## Thsd7b (Thrombospondin type-1 domain-containing protein 7B) in Mus musculus [Q6P4U0]

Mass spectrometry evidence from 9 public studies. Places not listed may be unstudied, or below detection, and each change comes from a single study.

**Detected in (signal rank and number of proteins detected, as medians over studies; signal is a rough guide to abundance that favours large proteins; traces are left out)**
- quadriceps muscle — #700 of 4000 (1 study)
- hippocampus — #3600 of 5900 (2 studies, 2000 to 5100)
- retina — #5000 of 7500 (2 studies, 4900 to 5000)
- hippocampal neurons — #5200 of 8000 (1 study)
- thalamus — #5800 of 8800 (1 study)

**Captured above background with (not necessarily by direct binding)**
- primary hippocampal neurons from wild-type neonatal mice cultured to DIV12, biotinylated by antibody-guided proximity labeling; anti-IgLON5 antibody-induced IgLON5 cluster proximity labeling vs control IgG labeling: 2.7x (n=4)

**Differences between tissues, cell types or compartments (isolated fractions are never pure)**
- Mus musculus; cranial vs spinal motor neurons, both untreated at 0 h: 2.7x higher (n=2)

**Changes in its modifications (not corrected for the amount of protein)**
- S273 phosphorylation (Q6P4U0): hippocampus of adult male C57BL/6N mice; pilocarpine-induced status epilepticus vs mock treatment, both 24 h after, diazepam given to both: 1.8x lower (n=4)